## Gallus gallus LRRC8A Pannexin_like domain-containing protein

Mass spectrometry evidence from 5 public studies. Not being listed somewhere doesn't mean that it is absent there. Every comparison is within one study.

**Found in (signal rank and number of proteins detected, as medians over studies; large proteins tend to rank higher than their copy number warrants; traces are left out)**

  chondrogenic micromass culture [#3400 of 5900 (1 study)]
  DT40 cells [#3800 of 6100 (1 study)]
  bursa of Fabricius (Gallus gallus with Reticuloendotheliosis virus) [#3700 of 5600 (1 study)]
  midbrain [#4000 of 5800 (1 study)]

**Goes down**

  day 15 vs day 1 of chondrogenic culture — chondrogenic micromass cultures from chicken embryonic limb bud chondroprogenitor cells — 1.6x (n=3)

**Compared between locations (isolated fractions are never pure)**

  migrasomes (collagen) vs cell body — Gallus gallus embryo cells — 1.9x higher (n=3)
  migrasomes (trypsin) vs cell body — Gallus gallus embryo cells — 1.7x higher (n=2)